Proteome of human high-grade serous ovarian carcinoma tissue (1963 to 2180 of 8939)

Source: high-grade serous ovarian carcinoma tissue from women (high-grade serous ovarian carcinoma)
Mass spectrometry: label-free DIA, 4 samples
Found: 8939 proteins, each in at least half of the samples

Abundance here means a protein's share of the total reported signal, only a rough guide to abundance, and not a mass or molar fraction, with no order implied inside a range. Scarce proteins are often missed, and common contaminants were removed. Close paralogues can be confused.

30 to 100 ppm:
{"gene_name": "ABHD16A", "name": "Phosphatidylserine lipase ABHD16A"}
{"gene_name": "ACBD3", "name": "Golgi resident protein GCP60"}
{"gene_name": "ACOT1", "name": "Acyl-coenzyme A thioesterase 1"}
{"gene_name": "ACOX1", "name": "Peroxisomal acyl-coenzyme A oxidase 1"}
{"gene_name": "ACTR1B", "name": "Beta-centractin"}
{"gene_name": "ADAM10", "name": "Disintegrin and metalloproteinase domain-containing protein 10"}
{"gene_name": "ADISSP", "name": "Adipose-secreted signaling protein"}
{"gene_name": "AGK", "name": "Acylglycerol kinase, mitochondrial"}
{"gene_name": "ALDH3A2", "name": "Aldehyde dehydrogenase family 3 member A2"}
{"gene_name": "ALDH4A1", "name": "Delta-1-pyrroline-5-carboxylate dehydrogenase, mitochondrial"}
{"gene_name": "AP2A2", "name": "AP-2 complex subunit alpha-2"}
{"gene_name": "APPL1", "name": "DCC-interacting protein 13-alpha"}
{"gene_name": "ARL6IP4", "name": "ADP-ribosylation factor-like protein 6-interacting protein 4"}
{"gene_name": "ATP6AP1", "name": "V-type proton ATPase subunit S1"}
{"gene_name": "ATP6V1C1", "name": "V-type proton ATPase subunit C 1"}
{"gene_name": "ATXN2L", "name": "Ataxin-2-like protein"}
{"gene_name": "BACC1", "name": "BPTF-associated chromatin complex component 1"}
{"gene_name": "BCAT2", "name": "Branched-chain-amino-acid aminotransferase, mitochondrial"}
{"gene_name": "BCL2L13", "name": "Bcl-2-like protein 13"}
{"gene_name": "BDH2", "name": "Dehydrogenase/reductase SDR family member 6"}
{"gene_name": "BRIX1", "name": "Ribosome biogenesis protein BRX1 homolog"}
{"gene_name": "BST2", "name": "Bone marrow stromal antigen 2"}
{"gene_name": "BZW2", "name": "eIF5-mimic protein 1"}
{"gene_name": "C1S", "name": "Complement C1s subcomponent"}
{"gene_name": "C8A", "name": "Complement component C8 alpha chain"}
{"gene_name": "CARS1", "name": "Cysteine--tRNA ligase, cytoplasmic"}
{"gene_name": "CCS", "name": "Copper chaperone for superoxide dismutase"}
{"gene_name": "CDHR3", "name": "Cadherin-related family member 3"}
{"gene_name": "CDK1", "name": "Cyclin-dependent kinase 1"}
{"gene_name": "CDK5RAP3", "name": "CDK5 regulatory subunit-associated protein 3"}
{"gene_name": "CEP120", "name": "Centrosomal protein of 120 kDa"}
{"gene_name": "CHI3L1", "name": "Chitinase-3-like protein 1"}
{"gene_name": "CLDN3", "name": "Claudin-3"}
{"gene_name": "CMC1", "name": "COX assembly mitochondrial protein homolog"}
{"gene_name": "CNOT11", "name": "CCR4-NOT transcription complex subunit 11"}
{"gene_name": "COA6", "name": "Cytochrome c oxidase assembly factor 6 homolog"}
{"gene_name": "COPS2", "name": "COP9 signalosome complex subunit 2"}
{"gene_name": "COPS3", "name": "COP9 signalosome complex subunit 3"}
{"gene_name": "COPS4", "name": "COP9 signalosome complex subunit 4"}
{"gene_name": "COPS5", "name": "COP9 signalosome complex subunit 5"}
{"gene_name": "COQ5", "name": "2-methoxy-6-polyprenyl-1,4-benzoquinol methylase, mitochondrial"}
{"gene_name": "COQ9", "name": "Ubiquinone biosynthesis protein COQ9, mitochondrial"}
{"gene_name": "CORO1C", "name": "Coronin-1C"}
{"gene_name": "COX17", "name": "Cytochrome c oxidase copper chaperone"}
{"gene_name": "COX7A2L", "name": "Cytochrome c oxidase subunit 7A2-like, mitochondrial"}
{"gene_name": "CRTAP", "name": "Cartilage-associated protein"}
{"gene_name": "CSNK1A1", "name": "Casein kinase I isoform alpha"}
{"gene_name": "CTPS1", "name": "CTP synthase 1"}
{"gene_name": "CTPS2", "name": "CTP synthase 2"}
{"gene_name": "CUL2", "name": "Cullin-2"}
{"gene_name": "CUL3", "name": "Cullin-3"}
{"gene_name": "CUL4B", "name": "Cullin-4B"}
{"gene_name": "CWF19L1", "name": "CWF19-like protein 1"}
{"gene_name": "DCK", "name": "Deoxycytidine kinase"}
{"gene_name": "DDX18", "name": "ATP-dependent RNA helicase DDX18"}
{"gene_name": "DERL1", "name": "Derlin-1"}
{"gene_name": "DGLUCY", "name": "D-glutamate cyclase, mitochondrial"}
{"gene_name": "DNAJB11", "name": "DnaJ homolog subfamily B member 11"}
{"gene_name": "DNAJC10", "name": "DnaJ homolog subfamily C member 10"}
{"gene_name": "DNASE2", "name": "Deoxyribonuclease-2-alpha"}
{"gene_name": "DNM3", "name": "Dynamin-3"}
{"gene_name": "DRAP1", "name": "Dr1-associated corepressor"}
{"gene_name": "DUSP23", "name": "Dual specificity protein phosphatase 23"}
{"gene_name": "EIF2B3", "name": "Translation initiation factor eIF2B subunit gamma"}
{"gene_name": "EIF3I", "name": "Eukaryotic translation initiation factor 3 subunit I"}
{"gene_name": "EPS15", "name": "Epidermal growth factor receptor substrate 15"}
{"gene_name": "FABP3", "name": "Fatty acid-binding protein, heart"}
{"gene_name": "FAM120A", "name": "Constitutive coactivator of PPAR-gamma-like protein 1"}
{"gene_name": "FAM3C", "name": "Protein FAM3C"}
{"gene_name": "FBN1", "name": "Fibrillin-1"}
{"gene_name": "FMOD", "name": "Fibromodulin"}
{"gene_name": "GABARAP", "name": "Gamma-aminobutyric acid receptor-associated protein"}
{"gene_name": "GALK1", "name": "Galactokinase"}
{"gene_name": "GBP2", "name": "Guanylate-binding protein 2"}
{"gene_name": "GMPR2", "name": "GMP reductase 2"}
{"gene_name": "GRSF1", "name": "G-rich sequence factor 1"}
{"gene_name": "HAGH", "name": "Hydroxyacylglutathione hydrolase, mitochondrial"}
{"gene_name": "HEBP2", "name": "Heme-binding protein 2"}
{"gene_name": "HLA-DPA1", "name": "HLA class II histocompatibility antigen, DP alpha 1 chain"}
{"gene_name": "HSD17B11", "name": "Estradiol 17-beta-dehydrogenase 11"}
{"gene_name": "IGHV2-70D", "name": "Immunoglobulin heavy variable 2-70D"}
{"gene_name": "IGLV1-47", "name": "Immunoglobulin lambda variable 1-47"}
{"gene_name": "IQGAP2", "name": "Ras GTPase-activating-like protein IQGAP2"}
{"gene_name": "IRF2BP2", "name": "Interferon regulatory factor 2-binding protein 2"}
{"gene_name": "IRF2BPL", "name": "Probable E3 ubiquitin-protein ligase IRF2BPL"}
{"gene_name": "ITGA3", "name": "Integrin alpha-3"}
{"gene_name": "KAT8", "name": "Histone acetyltransferase KAT8"}
{"gene_name": "KDM5C", "name": "Lysine-specific demethylase 5C"}
{"gene_name": "KLC1", "name": "Kinesin light chain 1"}
{"gene_name": "KPNA6", "name": "Importin subunit alpha-7"}
{"gene_name": "LAMA4", "name": "Laminin subunit alpha-4"}
{"gene_name": "LAMTOR4", "name": "Ragulator complex protein LAMTOR4"}
{"gene_name": "LLGL2", "name": "LLGL scribble cell polarity complex component 2"}
{"gene_name": "LNPEP", "name": "Leucyl-cystinyl aminopeptidase"}
{"gene_name": "LPCAT3", "name": "Lysophospholipid acyltransferase 5"}
{"gene_name": "LSM1", "name": "U6 snRNA-associated Sm-like protein LSm1"}
{"gene_name": "LSM14A", "name": "Protein LSM14 homolog A"}
{"gene_name": "LSM5", "name": "U6 snRNA-associated Sm-like protein LSm5"}
{"gene_name": "LZIC", "name": "Protein LZIC"}
{"gene_name": "MAGED2", "name": "Melanoma-associated antigen D2"}
{"gene_name": "MAP1S", "name": "Microtubule-associated protein 1S"}
{"gene_name": "MAP2K2", "name": "Dual specificity mitogen-activated protein kinase kinase 2"}
{"gene_name": "ME2", "name": "NAD-dependent malic enzyme, mitochondrial"}
{"gene_name": "MFN2", "name": "Mitofusin-2"}
{"gene_name": "MIX23", "name": "Protein MIX23"}
{"gene_name": "MNDA", "name": "Myeloid cell nuclear differentiation antigen"}
{"gene_name": "MRE11", "name": "Double-strand break repair protein MRE11"}
{"gene_name": "MRPL17", "name": "Large ribosomal subunit protein bL17m"}
{"gene_name": "MRPL22", "name": "Large ribosomal subunit protein uL22m"}
{"gene_name": "MT-ATP8", "name": "ATP synthase F(0) complex subunit 8"}
{"gene_name": "MTHFD1L", "name": "Monofunctional C1-tetrahydrofolate synthase, mitochondrial"}
{"gene_name": "MTX2", "name": "Metaxin-2"}
{"gene_name": "MYEF2", "name": "Myelin expression factor 2"}
{"gene_name": "NAE1", "name": "NEDD8-activating enzyme E1 regulatory subunit"}
{"gene_name": "NARS2", "name": "Asparaginyl-tRNA synthetase"}
{"gene_name": "NCSTN", "name": "Nicastrin"}
{"gene_name": "NDUFA12", "name": "NADH dehydrogenase [ubiquinone] 1 alpha subcomplex subunit 12"}
{"gene_name": "NELFB", "name": "Negative elongation factor B"}
{"gene_name": "NENF", "name": "Neudesin"}
{"gene_name": "NIF3L1", "name": "NIF3-like protein 1"}
{"gene_name": "NME3", "name": "Nucleoside diphosphate kinase 3"}
{"gene_name": "NOMO2", "name": "BOS complex subunit NOMO2"}
{"gene_name": "NOP56", "name": "Nucleolar protein 56"}
{"gene_name": "NTPCR", "name": "Cancer-related nucleoside-triphosphatase"}
{"gene_name": "NUP160", "name": "Nuclear pore complex protein Nup160"}
{"gene_name": "NUP62", "name": "Nuclear pore glycoprotein p62"}
{"gene_name": "NUP98", "name": "Nuclear pore complex protein Nup98-Nup96"}
{"gene_name": "ODR4", "name": "Protein odr-4 homolog"}
{"gene_name": "OXCT1", "name": "Succinyl-CoA:3-ketoacid coenzyme A transferase 1, mitochondrial"}
{"gene_name": "PARP9", "name": "Protein mono-ADP-ribosyltransferase PARP9"}
{"gene_name": "PCBD1", "name": "Pterin-4-alpha-carbinolamine dehydratase"}
{"gene_name": "PCCA", "name": "Propionyl-CoA carboxylase alpha chain, mitochondrial"}
{"gene_name": "PDS5A", "name": "Sister chromatid cohesion protein PDS5 homolog A"}
{"gene_name": "PELP1", "name": "Proline-, glutamic acid- and leucine-rich protein 1"}
{"gene_name": "PGAM5", "name": "Serine/threonine-protein phosphatase PGAM5, mitochondrial"}
{"gene_name": "PGLYRP2", "name": "N-acetylmuramoyl-L-alanine amidase"}
{"gene_name": "PGM3", "name": "Phosphoacetylglucosamine mutase"}
{"gene_name": "PHF5A", "name": "PHD finger-like domain-containing protein 5A"}
{"gene_name": "PICALM", "name": "Phosphatidylinositol-binding clathrin assembly protein"}
{"gene_name": "PKP2", "name": "Plakophilin-2"}
{"gene_name": "PLAA", "name": "Phospholipase A-2-activating protein"}
{"gene_name": "PLBD2", "name": "Putative phospholipase B-like 2"}
{"gene_name": "PMPCA", "name": "Mitochondrial-processing peptidase subunit alpha"}
{"gene_name": "PMPCB", "name": "Mitochondrial-processing peptidase subunit beta"}
{"gene_name": "PON1", "name": "Serum paraoxonase/arylesterase 1"}
{"gene_name": "PPID", "name": "Peptidyl-prolyl cis-trans isomerase D"}
{"gene_name": "PPM1F", "name": "Protein phosphatase 1F"}
{"gene_name": "PPP3CA", "name": "Protein phosphatase 3 catalytic subunit alpha"}
{"gene_name": "PRAF2", "name": "PRA1 family protein 2"}
{"gene_name": "PRKAG1", "name": "5'-AMP-activated protein kinase subunit gamma-1"}
{"gene_name": "PRPF40A", "name": "Pre-mRNA-processing factor 40 homolog A"}
{"gene_name": "PRPSAP2", "name": "Phosphoribosyl pyrophosphate synthase-associated protein 2"}
{"gene_name": "PTRH2", "name": "Peptidyl-tRNA hydrolase 2, mitochondrial"}
{"gene_name": "PYCR2", "name": "Pyrroline-5-carboxylate reductase 2"}
{"gene_name": "PYM1", "name": "Partner of Y14 and mago"}
{"gene_name": "PZP", "name": "Pregnancy zone protein"}
{"gene_name": "RAB5A", "name": "Ras-related protein Rab-5A"}
{"gene_name": "RABGAP1", "name": "Rab GTPase-activating protein 1"}
{"gene_name": "RAD21", "name": "Double-strand-break repair protein rad21 homolog"}
{"gene_name": "RAD50", "name": "DNA repair protein RAD50"}
{"gene_name": "RBBP4", "name": "Histone-binding protein RBBP4"}
{"gene_name": "RBM10", "name": "RNA-binding protein 10"}
{"gene_name": "RBM12", "name": "RNA-binding protein 12"}
{"gene_name": "RIC8A", "name": "Chaperone Ric-8A"}
{"gene_name": "RO60", "name": "RNA-binding protein RO60"}
{"gene_name": "SART3", "name": "Spliceosome associated factor 3, U4/U6 recycling protein"}
{"gene_name": "SCFD1", "name": "Sec1 family domain-containing protein 1"}
{"gene_name": "SDSL", "name": "Serine dehydratase-like"}
{"gene_name": "SEC13", "name": "Protein SEC13 homolog"}
{"gene_name": "SF3A2", "name": "Splicing factor 3A subunit 2"}
{"gene_name": "SLC16A3", "name": "Monocarboxylate transporter 4"}
{"gene_name": "SLC25A10", "name": "Mitochondrial dicarboxylate carrier"}
{"gene_name": "SMAD5", "name": "Mothers against decapentaplegic homolog 5"}
{"gene_name": "SMARCA4", "name": "SWI/SNF-related matrix-associated actin-dependent regulator of chromatin subfamily A member 4"}
{"gene_name": "SMARCC2", "name": "SWI/SNF complex subunit SMARCC2"}
{"gene_name": "SMG1", "name": "Serine/threonine-protein kinase SMG1"}
{"gene_name": "SNAP23", "name": "Synaptosomal-associated protein 23"}
{"gene_name": "SNX1", "name": "Sorting nexin-1"}
{"gene_name": "SNX5", "name": "Sorting nexin-5"}
{"gene_name": "SPRYD4", "name": "SPRY domain-containing protein 4"}
{"gene_name": "SRSF5", "name": "Serine/arginine-rich splicing factor 5"}
{"gene_name": "ST6GAL1", "name": "Beta-galactoside alpha-2,6-sialyltransferase 1"}
{"gene_name": "STK3", "name": "Serine/threonine-protein kinase 3"}
{"gene_name": "STXBP3", "name": "Syntaxin-binding protein 3"}
{"gene_name": "SUCLA2", "name": "Succinate--CoA ligase [ADP-forming] subunit beta, mitochondrial"}
{"gene_name": "SVIL", "name": "Supervillin"}
{"gene_name": "TARS2", "name": "Threonine--tRNA ligase, mitochondrial"}
{"gene_name": "TBC1D4", "name": "TBC1 domain family member 4"}
{"gene_name": "TBC1D9B", "name": "TBC1 domain family member 9B"}
{"gene_name": "TIA1", "name": "Cytotoxic granule associated RNA binding protein TIA1"}
{"gene_name": "TIMM44", "name": "Mitochondrial import inner membrane translocase subunit TIM44"}
{"gene_name": "TIPRL", "name": "TIP41-like protein"}
{"gene_name": "TMEM256", "name": "Transmembrane protein 256"}
{"gene_name": "TNKS", "name": "Poly [ADP-ribose] polymerase tankyrase-1"}
{"gene_name": "TNS1", "name": "Tensin-1"}
{"gene_name": "TRIO", "name": "Triple functional domain protein"}
{"gene_name": "TRMT10C", "name": "tRNA methyltransferase 10 homolog C"}
{"gene_name": "TUBB3", "name": "Tubulin beta-3 chain"}
{"gene_name": "TXN2", "name": "Thioredoxin, mitochondrial"}
{"gene_name": "UBE2E1", "name": "Ubiquitin-conjugating enzyme E2 E1"}
{"gene_name": "UBFD1", "name": "Ubiquitin domain-containing protein UBFD1"}
{"gene_name": "UBLCP1", "name": "Ubiquitin-like domain-containing CTD phosphatase 1"}
{"gene_name": "UCHL3", "name": "Ubiquitin carboxyl-terminal hydrolase isozyme L3"}
{"gene_name": "USP7", "name": "Ubiquitin carboxyl-terminal hydrolase 7"}
{"gene_name": "VAMP8", "name": "Vesicle-associated membrane protein 8"}
{"gene_name": "VAPB", "name": "Vesicle-associated membrane protein-associated protein B/C"}
{"gene_name": "VASP", "name": "Vasodilator-stimulated phosphoprotein"}
{"gene_name": "VKORC1", "name": "Vitamin K epoxide reductase complex subunit 1"}
{"gene_name": "VKORC1L1", "name": "Vitamin K epoxide reductase complex subunit 1-like protein 1"}
{"gene_name": "VPS26B", "name": "Vacuolar protein sorting-associated protein 26B"}
{"gene_name": "WFDC2", "name": "WAP four-disulfide core domain protein 2"}
{"gene_name": "YBX3", "name": "Y-box-binding protein 3"}
{"gene_name": "YKT6", "name": "Synaptobrevin homolog YKT6"}
{"gene_name": "ZC3HAV1", "name": "Zinc finger CCCH-type antiviral protein 1"}
{"gene_name": "ZMPSTE24", "name": "CAAX prenyl protease 1 homolog"}
{"gene_name": "ZNF207", "name": "BUB3-interacting and GLEBS motif-containing protein ZNF207"}
{"gene_name": "ZNF334", "name": "Zinc finger protein 334"}
{"gene_name": "ZNRD2", "name": "Protein ZNRD2"}